## 110678056 Aldehyde dehydrogenase (NAD(+)) in Aedes aegypti

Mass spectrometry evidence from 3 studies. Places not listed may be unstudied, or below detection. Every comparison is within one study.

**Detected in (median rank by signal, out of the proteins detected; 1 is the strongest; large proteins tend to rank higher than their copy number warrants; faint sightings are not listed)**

  larva; rank 160 of 860 (1 study)
  adult female; rank 140 of 450 (1 study)
  testis (Aedes aegypti with Wolbachia pipientis); rank 360 of 2400 (1 study)
  Aag-2 cells; rank 670 of 1400 (1 study)

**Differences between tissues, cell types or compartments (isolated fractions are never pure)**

  early embryo vs testis, in Aedes aegypti: quantified only in testis (n=3)